# PDIL5-2 (Protein disulfide isomerase-like 5-2) in Oryza sativa

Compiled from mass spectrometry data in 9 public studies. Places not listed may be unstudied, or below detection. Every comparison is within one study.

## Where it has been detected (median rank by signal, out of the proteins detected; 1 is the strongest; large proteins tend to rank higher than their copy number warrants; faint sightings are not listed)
  seed | rank 900 of 6000 (1 study)
  leaf (Oryza sativa with Magnaporthe oryzae) | rank 790 of 2300 (1 study)
  anther | rank 680 of 1700 (1 study)
  shoot (Oryza sativa with Rhizoctonia solani) | rank 1200 of 4300 (1 study)
  shoot | rank 1200 of 4300 (1 study)
  leaf | rank 1900 of 6800 (6 studies, 450 to 6900)
  seedling | rank 1600 of 4200 (1 study)

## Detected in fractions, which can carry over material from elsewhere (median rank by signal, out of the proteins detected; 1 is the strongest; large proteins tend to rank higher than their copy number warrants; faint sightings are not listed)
  shoot, extracellular vesicles (Oryza sativa with Rhizoctonia solani) | rank 520 of 3300 (1 study)
  shoot, extracellular vesicles | rank 640 of 3900 (1 study)